## LOC100811797 (Eukaryotic translation initiation factor 3 subunit F) in Glycine max

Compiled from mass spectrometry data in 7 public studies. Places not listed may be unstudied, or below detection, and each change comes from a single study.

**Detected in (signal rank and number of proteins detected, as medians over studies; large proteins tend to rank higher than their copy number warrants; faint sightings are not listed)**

- root [#680 of 5500 (1 study)]
- radicle [#640 of 3100 (1 study)]
- leaf [#1000 of 4500 (2 studies, 940 to 1100)]
- alternative protein food [#1000 of 4300 (1 study)]
- seed [#990 of 3500 (1 study)]
- miso (microbial community with Glycine max) [#640 of 1200 (1 study)]
- tofu [#790 of 1300 (1 study)]